Small molecules identified in a home-brewed pumpkin beer

A home-brewed beer made with pumpkin was extracted with ethanol and analysed by reversed-phase LC-MS/MS in positive ion mode. Beer is brewed from malted grain fermented by yeast, and compounds here were named by matching fragmentation spectra to libraries.

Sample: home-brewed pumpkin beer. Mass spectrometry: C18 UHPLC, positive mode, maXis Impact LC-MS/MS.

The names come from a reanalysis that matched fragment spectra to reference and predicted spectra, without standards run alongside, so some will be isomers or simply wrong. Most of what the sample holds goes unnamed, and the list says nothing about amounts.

1-beta-D-Glucopyranosyl-tryptophan
Adenine
Feruloyltyramine
Glycerophosphocholine
pyroGlu-Pro
Tetrahydroharman-3-carboxylic acid

Tetrahydroharman-3-carboxylic acid is a beta-carboline formed from tryptophan during fermentation, and pyroglutamyl-proline is a dipeptide with a cyclised N-terminal glutamate, typical of processed and fermented foods. Feruloyltyramine is a phenolic amide found widely in cereals and other plants.